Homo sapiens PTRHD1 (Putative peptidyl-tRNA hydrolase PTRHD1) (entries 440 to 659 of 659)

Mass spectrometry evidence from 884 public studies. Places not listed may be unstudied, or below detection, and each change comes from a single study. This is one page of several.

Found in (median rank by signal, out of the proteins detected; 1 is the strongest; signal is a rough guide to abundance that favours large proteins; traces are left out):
- THP-1 cells (Homo sapiens with Semliki Forest virus)  no. 2800 of 4900 (1 study)
- AsPC-1 cells  no. 2900 of 5300 (2 studies, 1700 to 4100)
- brainstem  no. 2500 of 4000 (1 study)
- B cells  no. 2800 of 4900 (2 studies, 1100 to 4500)
- brain  no. 3000 of 5700 (2 studies, 2200 to 3900)
- T24 cells  no. 3500 of 7700 (2 studies, 3300 to 3800)
- gastric cancer cell lines  no. 3500 of 7500 (1 study)
- urothelial tumoroids  no. 2500 of 3800 (1 study)
- HT-1080 cells  no. 3600 of 8200 (3 studies, 1500 to 4600)
- macrophages  no. 2500 of 3900 (1 study)
- occipital artery  no. 2600 of 4200 (1 study)
- brain microvascular endothelial cells  no. 2800 of 4900 (5 studies, 2300 to 3800)
- MIA PaCa-2 cells  no. 3000 of 5600 (8 studies, middle half 2200 to 3900)
- adipocytes  no. 2500 of 3700 (2 studies, 2100 to 2900)
- hepatic stellate cells  no. 3300 of 6400 (1 study)
- right atrial appendage  no. 2600 of 3900 (1 study)
- luminal progenitor cells  no. 3100 of 5800 (1 study)
- iPSC-derived astrocytes  no. 3300 of 6100 (2 studies, 2100 to 4500)
- melanoma  no. 3600 of 7400 (2 studies, 3100 to 4100)
- BLM cells  no. 3700 of 7700 (1 study)
- liver sinusoidal endothelial cells  no. 3500 of 6800 (1 study)
- kidney tubulointerstitium  no. 3500 of 6800 (1 study)
- prostate cancer cells  no. 4100 of 9600 (1 study)
- JHOC-5 cells  no. 3500 of 6900 (2 studies, 2000 to 5000)
- CD4+ CAR-T cells  no. 3000 of 5100 (1 study)
- nasal mucosa  no. 2700 of 4000 (1 study)
- AML blasts  no. 3200 of 5800 (2 studies, 2100 to 4300)
- A673 cells  no. 3400 of 6300 (1 study)
- enteroids  no. 3400 of 6300 (1 study)
- NCI-H1568 cells  no. 3600 of 7200 (1 study)
- primary hepatocytes  no. 3100 of 5400 (2 studies)
- HBEC3-KT cells  no. 2900 of 4600 (1 study)
- rectal cancer  no. 2700 of 4000 (1 study)
- ovarian carcinoma  no. 2800 of 4400 (1 study)
- 143B cells  no. 2900 of 4500 (1 study)
- 1BR3-hTERT cells  no. 3700 of 7400 (1 study)
- Hs 578T cells  no. 3300 of 5800 (1 study)
- valve interstitial cells  no. 3800 of 7600 (1 study)
- THP-1 macrophages (Homo sapiens with Vaccinia virus)  no. 3700 of 7200 (1 study)
- SK-MEL-147 cells  no. 3900 of 8000 (1 study)
- cultured adipocytes  no. 3400 of 6000 (1 study)
- TEX cells  no. 3600 of 6800 (1 study)
- Burkitt lymphoma tumor  no. 3100 of 4900 (1 study)
- HFFF2 cells (Homo sapiens with Human betaherpesvirus 5)  no. 3600 of 6800 (1 study)
- U-87 MG cells  no. 3900 of 7900 (2 studies, 2600 to 5200)
- BE(2)-C cells  no. 3800 of 7400 (1 study)
- craniopharyngioma  no. 3200 of 5300 (1 study)
- endothelial cells  no. 2900 of 4300 (1 study)
- LS180 cells  no. 4700 of 11000 (1 study)
- MRC-5 cells  no. 3100 of 4700 (2 studies, 2200 to 4000)
- pancreatic neuroendocrine neoplasm  no. 3800 of 7000 (1 study)
- RCC4 cells  no. 3600 of 6300 (1 study)
- QBI-293 cells  no. 3800 of 7000 (1 study)
- embryoid bodies  no. 3900 of 7200 (1 study)
- HFFF-TERT fibroblasts  no. 3800 of 6900 (2 studies, 2900 to 4700)
- colon organoids  no. 4000 of 7500 (1 study)
- CD4+CCR6+ T cells  no. 3200 of 5000 (1 study)
- fibroblasts  no. 4000 of 7500 (2 studies, 3000 to 4900)
- articular chondrocytes  no. 3900 of 7200 (1 study)
- MD55A3 cells  no. 4100 of 7700 (1 study)
- adrenal gland  no. 3700 of 6300 (3 studies, 2100 to 4000)
- DKFZ-BT40 cells  no. 3500 of 5600 (1 study)
- Huh7 cells (Homo sapiens with SARS coronavirus)  no. 3800 of 6500 (1 study)
- choroid plexus organoids  no. 3800 of 6300 (1 study)
- HFFF-TERT fibroblasts (Homo sapiens with Vaccinia virus)  no. 4000 of 6900 (2 studies, 3100 to 4900)
- Calu-3 cells (Homo sapiens with Severe acute respiratory syndrome coronavirus 2)  no. 4100 of 7400 (4 studies, 2000 to 4700)
- memory T cells  no. 3600 of 5500 (1 study)
- OECM-1 cells  no. 4000 of 6700 (1 study)
- HFFF-TERT fibroblasts (Homo sapiens with human cytomegalovirus)  no. 3700 of 5800 (1 study)
- NALM-6 cells  no. 4400 of 8100 (1 study)
- kidney tubular epithelial cells  no. 4800 of 9200 (1 study)
- IMR-90 cells  no. 4300 of 7500 (1 study)
- trophectoderm-like cells  no. 4600 of 8600 (1 study)
- SW1990 cells  no. 4200 of 7000 (1 study)
- ovarian clear cell carcinoma cells  no. 3900 of 6100 (1 study)
- interventricular septum  no. 3700 of 5400 (1 study)
- colon cancer cells  no. 4000 of 6100 (1 study)
- PSN1 cells  no. 4800 of 8900 (1 study)
- HFFF-TERT fibroblasts (Homo sapiens with Human betaherpesvirus 5)  no. 4300 of 7000 (2 studies, 3600 to 4900)
- exocrine pancreas parenchyma  no. 4000 of 5900 (1 study)
- foreskin fibroblasts  no. 4400 of 7200 (1 study)
- Huh7 cells (Homo sapiens with MERS coronavirus)  no. 4300 of 6900 (1 study)
- GP2d cells  no. 4100 of 6200 (1 study)
- hippocampal graft (Homo sapiens with Mus musculus)  no. 4500 of 7600 (1 study)
- MRC-5 cells (Homo sapiens with Simian adenovirus Y25 with Severe acute respiratory syndrome coronavirus 2)  no. 4000 of 5900 (1 study)
- NCI-H929 cells  no. 4800 of 8500 (1 study)
- KM12C cells  no. 4300 of 6800 (1 study)
- tumor  no. 4100 of 6200 (1 study)
- SU.86.86 cells  no. 4700 of 7900 (1 study)
- intestinal organoid monolayers (Homo sapiens with microbial community)  no. 4200 of 6300 (1 study)
- liver metastasis  no. 4400 of 7000 (1 study)
- KM12SM cells  no. 4300 of 6700 (1 study)
- induced hepatocytes  no. 4100 of 5900 (1 study)
- pericytes  no. 4400 of 6500 (1 study)
- CD8+ CAR-T cells  no. 4400 of 6400 (1 study)
- OV231 cells  no. 4700 of 7200 (1 study)
- pericytes (Homo sapiens with Human immunodeficiency virus 1 with Severe acute respiratory syndrome coronavirus 2)  no. 4400 of 6500 (1 study)
- proximal tubular epithelial cells  no. 4400 of 6400 (1 study)
- JJN-3 cells  no. 5100 of 8400 (1 study)
- placenta barrier model  no. 4700 of 7200 (1 study)
- pericytes (Homo sapiens with Severe acute respiratory syndrome coronavirus 2)  no. 4500 of 6500 (1 study)
- pancreatic tumor  no. 5000 of 8200 (2 studies, 4700 to 5400)
- microglia  no. 4800 of 7200 (1 study)
- LM2 cells  no. 4800 of 7400 (1 study)
- Calu-3 cells  no. 4900 of 7400 (2 studies, 4800 to 5000)
- KYSE-270 cells  no. 5200 of 8300 (1 study)
- KBM-7 cells  no. 4900 of 7500 (1 study)
- osteoblasts  no. 4800 of 7100 (1 study)
- N/TERT-1 keratinocytes  no. 4800 of 6900 (1 study)
- fibroblasts (Homo sapiens with Murine respirovirus)  no. 5000 of 7300 (1 study)
- A-498 cells  no. 5100 of 7400 (1 study)

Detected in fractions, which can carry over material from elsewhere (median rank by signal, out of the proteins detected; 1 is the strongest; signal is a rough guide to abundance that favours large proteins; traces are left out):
- SW480 cells, culture medium  no. 610 of 5100 (1 study)
- seminal plasma, extracellular vesicles  no. 420 of 2200 (1 study)
- retina, RIPA buffer extract  no. 770 of 4600 (1 study)
- LS1034 cells, culture medium  no. 880 of 5700 (1 study)
- MDA-MB-231 cells, cytosol  no. 790 of 4200 (1 study)
- retina, lysis buffer extract  no. 920 of 4400 (1 study)
- HEK293 cells, cytosol  no. 880 of 3500 (1 study)
- MDA-MB-231 cells, culture medium  no. 870 of 3000 (1 study)
- U2OS cells, mitochondria-enriched membranes  no. 1200 of 3900 (1 study)
- NGP cells, plasma membrane  no. 1400 of 5500 (1 study)
- spinal cord, synaptoneurosomes  no. 1600 of 5500 (1 study)
- engineered vascular tissue, soluble extract  no. 2000 of 8100 (1 study)

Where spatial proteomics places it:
- cytosol  NCI-H2009 cells, SGBS adipocytes, SGBS preadipocytes, THP-1 cells, iNeurons, CFBE41o- cells, A549 cells
- mitochondrion  MRC-5 cells, fibroblasts, HEK293 cells

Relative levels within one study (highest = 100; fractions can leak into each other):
- haematopoietic and lymphoid cancer cell lines 100, prostate cancer cell lines 86, lung cancer cell lines 63, soft tissue cancer cell lines 59, down to upper aerodigestive tract cancer cell lines 32
- MDA-MB-157 cells 100, HCC1419 cells 90, BT-20 cells 73, MCF7 cells 72, down to SUM149PT cells 57
- induced pluripotent stem cells 100, HT-29 cells 96, RKO cells 53
- MOLM-13 cells 100, OCI-AML3 cells 90, MM6 cells 88, SKM-1 cells 88, down to ML-2 cells 28
- MN-60 cells 100, KARPAS-45 cells 88, CCRF-HSB-2 cells 87, COG-LL-332h cells 78, down to Kasumi-10 cells 36
- COR-L24 cells 100, TT cells 96, SU.86.86 cells 17, KYSE-270 cells 14
- HEK293T cells 100, SK-N-AS cells 72, Jurkat cells 68, CAL-33 cells 47
- PLC/PRF/5 cells 100, HuH-6 cells 91, SNU-182 cells 56, HLF cells 55, down to SNU-387 cells 29
- NCI-H2030 cells 100, NCI-H1975 cells 52, LPS141 cells 49, MCF7 cells 40, down to Jurkat cells 16
- Panc 10.05 cells 100, PANC-1 cells 67, HPAC cells 58, AsPC-1 cells 28, down to SW1990 cells 26
- PLC/PRF/5 cells 100, Huh-6 cells 91, SNU-182 cells 56, HLF cells 54, down to PH5CM-LTb1 cells 16
- NCI-H23 cells culture medium 100, NCI-H1437 cells culture medium 59, NCI-H1975 cells culture medium 42
- CaOV3 cells 100, SK-OV-3 cells 58, A2780 cells 49, NIH:OVCAR-3 cells 47, down to ES-2 cells 20
- red blood cells 100, reticulocytes 29, bone marrow reticulocytes 3
- fractions of neural stem cells: cytosol 100, whole 82, nucleus 24
- fractions of MDA-MB-231 cells: motile vesicles 100, blebbisomes 82, large extracellular vesicles 57, small extracellular vesicles 22

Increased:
- vemurafenib (24 h) vs untreated, in human A375 melanoma cells: 1.6x (n=3)
- PRDX6 knockdown vs control siRNA, both with 4 Gy ionizing radiation, in human A549 lung carcinoma cells: 1.7x (n=3)
- 3D culture vs 2D adherent culture, control shGFP cells, in human A673 Ewing sarcoma cells: 1.5x (n=3)
- SARS-CoV-2 infection (24 h) vs mock, in human Calu-3 cells: 1.3x (n=3)
- FBL knockdown vs scrambled control, 96 h, in cultured human cells: 1.7x (n=3)
- doxycycline-induced EWSR1-FLI1 knockdown vs untreated, in human EW-7 Ewing sarcoma cells with doxycycline-inducible EWSR1-FLI1 shRNA: 1.7x (n=3)
- invasive carcinoma vs FOXJ1-negative epithelium, in laser-microdissected epithelial cells from human fallopian tube lesions and high-grade serous carcinoma: 2.4x (n=6)
- MRPS31 knockout vs wild type, in human HEK293 cells: 2.9x (n=4)
- venetoclax-azacitidine resistant subline vs parental, in human HL-60 acute myeloid leukemia cells: 1.5x (n=4)
- ionizing radiation-induced senescence vs proliferating cells, in human hTERT RPE-1 retinal pigment epithelial cells: 1.5x (n=4)
- Inflachromene (5 days) vs untreated, in proliferative early-passage human IMR90 lung fibroblasts: 2.2x (n=3)
- DMAG-17 (3 days) vs untreated, in proliferative early-passage human IMR90 lung fibroblasts: 2.2x (n=3)
- ATP6V1E1 knockdown vs non-targeting control, in lysosomes isolated by Lyso-IP from human K562 CRISPRi cells (total lysosomal extract): 1.3x (n=3)
- STARD7 shRNA knockdown vs control shRNA, in human MCF7 breast cancer cells: 2.1x (n=3)
- radioresistant vs parental (radiosensitive), in human MDA-MB-231 triple-negative breast cancer cells: 1.7x (n=3)
- formalin-fixed paraffin-embedded vs fresh frozen preservation, in WHO grade I meningioma tumour tissue from patients: 2.3x (n=8)
- TA shRNA knockdown vs wild type (10 days), in human MKL-1 Merkel cell carcinoma cells: 1.6x (n=3)
- pomalidomide (24 h) vs DMSO, in human MM.1S multiple myeloma cells: 2.4x (n=2)
- palbociclib (24 h) vs DMSO, in human MM.1S multiple myeloma cells: 1.9x (n=2)
- YKL-06-102 (24 h) vs DMSO, in human MM.1S multiple myeloma cells: 2.2x (n=2)
- IGF1 supplementation vs none, day 3 of differentiation, in primary human myotubes differentiated in culture from skeletal muscle myoblasts in serum-free medium: 1.6x (n=4)
- IGF1 supplementation vs none, day 5 of differentiation, in primary human myotubes differentiated in culture from skeletal muscle myoblasts in serum-free medium: 2.4x (n=4)
- IGF1 supplementation vs none, day 7 of differentiation, in primary human myotubes differentiated in culture from skeletal muscle myoblasts in serum-free medium: 1.6x (n=4)
- IGF1 supplementation vs none, day 8 of differentiation, in primary human myotubes differentiated in culture from skeletal muscle myoblasts in serum-free medium: 1.6x (n=4)
- IGF1 supplementation vs none, day 10 of differentiation, in primary human myotubes differentiated in culture from skeletal muscle myoblasts in serum-free medium: 2.2x (n=4)
- RMC-7977 (168 h) vs DMSO, in human PANC-1 pancreatic cancer cells: 1.6x (n=3)
- signet ring carcinoma cells vs non-cancerous epithelial cells, in laser-microdissected cells from formalin-fixed prostate tissue of a patient with signet ring cell carcinoma: 2.4x (n=3)
- STAU1 knockdown vs control, in human RD embryonal rhabdomyosarcoma cells: 1.9x (n=3)
- erythrocytes vs circulating reticulocytes, in human erythrocytes isolated from peripheral blood vs human circulating reticulocytes isolated from peripheral blood: 3.7x (n=4)
- day 8 vs day 0 of neuronal induction, 2D culture, in human ReNcell neural stem cells differentiated into neurons: 1.5x (n=2)
- day 18 vs day 0 of neuronal induction, 2D culture, in human ReNcell neural stem cells differentiated into neurons: 1.5x (n=2)
- palbociclib alone (enlarged) vs palbociclib plus Torin1 for 6 days, in human RPE1 cells arrested in G1 with palbociclib: 1.6x (n=3)
- 10 µM TBBPS vs DMSO (8 days), in in vitro differentiated human SGBS adipocytes: 1.8x (n=4)
- 10 µM TCBPS vs DMSO (8 days), in in vitro differentiated human SGBS adipocytes: 1.5x (n=4)
- 500 nM decitabine vs untreated, in human SKOV3-IP1 ovarian cancer cells: 1.6x (n=3)
- TBXT-inhibiting DARPin D4 vs control DARPin E3_5, both with non-targeting sgRNA, in human UM-Chor1 chordoma cells expressing Cas9: 1.6x (n=3)
- reconditioning with whole blood vs decellularized, in tissue-engineered human veins: 2.8x (n=15)
- etoposide-resistant WERI-ETOR vs parental WERI-RB1, in human WERI-RB1 retinoblastoma cells: 1.6x (n=5)
- MS chronic inactive lesion vs control white matter, in laser-microdissected formalin-fixed post-mortem human brain tissue: 3.5x (n=3)

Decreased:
- 22Rv1 prostate cancer cells vs benign RWPE-1 cells, both in MEM, in human 22Rv1 prostate cancer cells vs human RWPE-1 benign prostate epithelial cells: 1.6x (n=3)
- EBV infection (2 days) vs uninfected, in primary B cells isolated from human peripheral blood and cultured: 1.6x (n=3)
- EBV infection (4 days) vs uninfected, in primary B cells isolated from human peripheral blood and cultured: 1.5x (n=3)
- EBV infection (7 days) vs uninfected, in primary B cells isolated from human peripheral blood and cultured: 1.5x (n=3)
- bone marrow (immature) reticulocytes vs circulating reticulocytes, in human bone marrow reticulocytes vs human circulating reticulocytes isolated from peripheral blood: 7.2x (n=4)
- DZNep vs vehicle, SARS-CoV-2 infected, in primary normal human bronchial epithelial cells (NHBE) grown in culture: 1.7x (n=6)
- 3D culture vs 2D culture, in human C3A hepatocellular carcinoma cells: 1.5x (n=3)
- 96 h after BCR stimulation vs before stimulation, in primary chronic lymphocytic leukemia B cells from peripheral blood of patients, cultured ex vivo: 1.6x (n=6)
- rosiglitazone vs solvent control, in adipocytes differentiated in culture from stromal vascular fraction cells of human subcutaneous adipose tissue: 2x (n=7)
- embryoid body differentiation vs undifferentiated stem cells, in embryoid bodies differentiated from human HS980 embryonic stem cells vs human HS980 embryonic stem cells: 1.6x (n=3)
- ATP5PD knockout vs wild type, in human HEK293T cells: 1.9x (n=3)
- simvastatin (25 µM, 48 h) vs vehicle control, in human HepG2 cells: quantified only in control (n=3, technical repeats)
- MG132 (from 2 h after infection) vs no MG132, in vaccinia virus infection at 12 h, in human HFFF-TERT fibroblasts: 1.3x (n=3)
- day 8 vs day 0 of neuronal differentiation, in H9 human embryonic stem cells differentiating into induced neurons by NGN2 induction: 2.1x (n=2)
- day 10 vs day 0 of neuronal differentiation, in H9 human embryonic stem cells differentiating into induced neurons by NGN2 induction: 1.9x (n=2)
- day 12 vs day 0 of neuronal differentiation, in H9 human embryonic stem cells differentiating into induced neurons by NGN2 induction: 1.7x (n=2)
- 9 days of differentiation vs undifferentiated iPSCs, in human iPSC-derived NGN2-induced glial-free excitatory neurons (igNeurons) differentiated from iPSCs: 1.8x (n=3)
- day 40 neurons vs undifferentiated iPSCs, in human iPSC-derived NGN2-induced glial-free excitatory neurons (igNeurons) differentiated from iPSCs: 3.6x (n=3)
- day 5 vs day 3 of doxycycline-induced NGN3 differentiation, in human NGN3-inducible iPSC-derived neurons (NGN3m line) differentiated in culture: 1.9x (n=3)
- day 7 of differentiation vs day 0 iPSCs, in human Ff-I01 iPSCs differentiated into hepatocyte-like cells in 2D culture: 1.5x (n=3)
- day 9 of differentiation vs day 0 iPSCs, in human Ff-I01 iPSCs differentiated into hepatocyte-like cells in 2D culture: 1.6x (n=3)
- day 11 of differentiation vs day 0 iPSCs, in human Ff-I01 iPSCs differentiated into hepatocyte-like cells in 2D culture: 2.1x (n=3)
- day 13 of differentiation vs day 0 iPSCs, in human Ff-I01 iPSCs differentiated into hepatocyte-like cells in 2D culture: 1.7x (n=3)
- long-term estrogen-deprived (LTED) vs parental, both serum-starved and unstimulated, in human MCF7 breast cancer cells: 1.9x (n=3)
- long-term estrogen-deprived (LTED) cells in their own estrogen-free medium vs parental cells in normal medium, in human MCF7 breast cancer cells: 1.6x (n=3)
- long-term estrogen deprivation vs parental regular medium, in human MCF7 breast cancer cells: 2.2x (n=3)
- cisplatin-resistant vs cisplatin-sensitive, in human MDA-MB-231 triple-negative breast cancer cells: 1.7x (n=3)
- 500 nM brequinar (7 days) vs DMSO, in human PaTu-8902 pancreatic cancer cells: 1.4x (n=3)
- VZV infection (22 h) vs uninfected, in human SK-N-BE2 neuroblastoma cells: 1.9x (n=4)
- SW620 vs SW480 cells, in human SW620 colorectal adenocarcinoma cells vs human SW480 colorectal adenocarcinoma cells: 1.4x (n=3)
- Semliki Forest virus infection vs mock, in human THP-1 cells: 2.2x (n=4)

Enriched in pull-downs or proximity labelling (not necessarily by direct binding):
- Flag-p62 pull-down vs empty vector pull-down, in anti-Flag pull-downs from human HEK293T cells: 9.3x (n=3)

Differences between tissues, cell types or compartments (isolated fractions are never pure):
- nucleus vs cytosol, resting cells, in Homo sapiens CD4+ T cells: 3.1x lower (n=3)
- membrane/organelle fraction vs cytosol, resting cells, in Homo sapiens CD4+ T cells: 1.8x lower (n=3)
- KURAMOCHI vs CAOV3 cells, in Homo sapiens: 2.8x lower (n=6)
- MoVes vs small EVs, in extracellular vesicles from human MDA-MB-231 breast cancer cells: 4.6x higher (n=3)
- nucleus vs whole cell input, in human neural stem cells: 3.4x lower (n=4)
- nucleus vs cytosol, in human neural stem cells: 4.2x lower (n=4)
- RKO cells vs iPSCs, in Homo sapiens: 1.8x lower (n=3)

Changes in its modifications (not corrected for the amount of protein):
- K134 acetylation (Q6GMV3): HDAC3 knockout with catalytically inactive HDAC3 vs wild type, in human HAP1 cells: 1.7x lower (n=3)